== Dlg1 knockout and cytosolic BioID2 proximity labelling in mouse IMCD3 kidney cells ==

Free BioID2, a promiscuous biotin ligase that is not targeted to any compartment, was expressed in wild-type and CRISPR Dlg1-knockout IMCD3 mouse kidney collecting-duct cells. DLG1 is a scaffold of the Scribble polarity complex. After serum withdrawal to induce cilia and overnight biotin labelling, biotinylated proteins were pulled down with streptavidin. This control shows how the knockout alters general cytoplasmic labelling, as opposed to labelling near the cilium.

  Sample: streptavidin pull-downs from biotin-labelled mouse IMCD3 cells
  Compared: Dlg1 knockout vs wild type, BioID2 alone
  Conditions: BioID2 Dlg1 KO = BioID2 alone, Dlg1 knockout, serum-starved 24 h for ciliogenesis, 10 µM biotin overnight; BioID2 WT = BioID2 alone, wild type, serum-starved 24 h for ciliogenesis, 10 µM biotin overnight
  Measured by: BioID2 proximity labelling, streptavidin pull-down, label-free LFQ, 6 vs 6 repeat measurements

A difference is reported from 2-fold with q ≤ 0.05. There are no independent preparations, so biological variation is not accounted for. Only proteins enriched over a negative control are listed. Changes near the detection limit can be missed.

Of 1656 proteins compared, 2 were higher and 1 lower in “BioID2 Dlg1 KO” than in “BioID2 WT”.

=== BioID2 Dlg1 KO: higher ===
Map6 (Microtubule-associated protein 6): 2.5-fold, 6/6 agree, q=2e-05; Prdx5 (Peroxiredoxin-5, mitochondrial): 2.1-fold, 6/6 agree, q=0.0002.

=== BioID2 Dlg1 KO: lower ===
Dlg1 (Disks large homolog 1): 25-fold, 2/2 agree, q=2e-07.

Apart from the expected strong loss of Dlg1 itself, very few proteins differ. The knockout therefore leaves general cytosolic proximity labelling largely unchanged. The six replicates per line are technical repeats of a single cell line.